== PSD95-proximal proteome of CA1 pyramidal neurons in 6-month-old AppNL-G-F versus wild-type mice ==

An intrabody that binds endogenous PSD95 was fused to the biotin ligase TurboID and expressed in hippocampal CA1 pyramidal neurons to label proteins at excitatory postsynaptic sites. Pull-downs from six-month-old AppNL-G-F mice were compared with pull-downs from wild-type mice. AppNL-G-F mice carry a humanized App gene with three familial Alzheimer's disease mutations and develop amyloid pathology.

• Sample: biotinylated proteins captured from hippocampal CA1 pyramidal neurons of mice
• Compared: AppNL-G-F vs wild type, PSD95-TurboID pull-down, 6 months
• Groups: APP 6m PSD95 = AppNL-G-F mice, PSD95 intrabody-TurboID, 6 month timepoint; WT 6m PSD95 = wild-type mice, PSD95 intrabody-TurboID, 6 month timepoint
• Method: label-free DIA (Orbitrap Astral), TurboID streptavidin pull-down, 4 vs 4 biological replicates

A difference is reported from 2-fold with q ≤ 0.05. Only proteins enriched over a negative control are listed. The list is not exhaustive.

Of 7555 proteins compared, 1 was higher and none lower in “APP 6m PSD95” than in “WT 6m PSD95”.

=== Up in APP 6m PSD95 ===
• Slc36a1 Proton-coupled amino acid transporter 1 [Q8K4D3]	2.3×

The lysosomal proton-coupled amino acid transporter Slc36a1 rose with the AppNL-G-F genotype. Part of this rise also appears in the control TurboID pull-downs from the same mice, so it may reflect a general change in the tissue rather than one specific to PSD95 proximity.